# At3g03940, Photoregulatory Protein Kinase 3, MUT9P-LIKE-KINASE 2, Arabidopsis EL1-like 3 in Arabidopsis thaliana

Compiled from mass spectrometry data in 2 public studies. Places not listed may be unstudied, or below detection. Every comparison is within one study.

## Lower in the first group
- nitrogen starvation vs control with nitrogen, in atg7 knockout — Arabidopsis thaliana plants — 3.8x (n=4)
- nitrogen starvation vs control with nitrogen, in atg8 nine-gene mutant — Arabidopsis thaliana plants — quantified only in atg8 control (n=4)

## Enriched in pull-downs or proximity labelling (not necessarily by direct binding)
- AP1 pull-down vs YFP alone — GFP-trap pull-downs from nuclei of Arabidopsis thaliana shoot tissue — 6.9x (n=3)